2-deoxyglucose-6-phosphate phosphatase 1 (DOG1) in Saccharomyces cerevisiae

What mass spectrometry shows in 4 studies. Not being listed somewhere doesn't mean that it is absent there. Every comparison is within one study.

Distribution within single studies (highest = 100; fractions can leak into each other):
fractions of cultured cells: 30 kDa filter retentate 100

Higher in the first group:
tunicamycin (4 h) vs untreated, in wild-type Saccharomyces cerevisiae cells grown in SCD medium: quantified only in WT tunicamycin 4 h (n=4)
tunicamycin (4 h) vs untreated, in rpn4 deletion cells, in wild-type Saccharomyces cerevisiae cells grown in SCD medium: quantified only in rpn4 tunicamycin 4 h (n=4)
desiccated and rehydrated soluble fraction vs total lysate, in clarified lysate of Saccharomyces cerevisiae BY4742 cells from log-phase culture: 2.2x (n=3)
2 ug/ml tunicamycin (3 h) vs untreated, in whole-cell homogenate of Saccharomyces cerevisiae (strain SSY122) cells grown in SCD medium: quantified only in tunicamycin (n=3)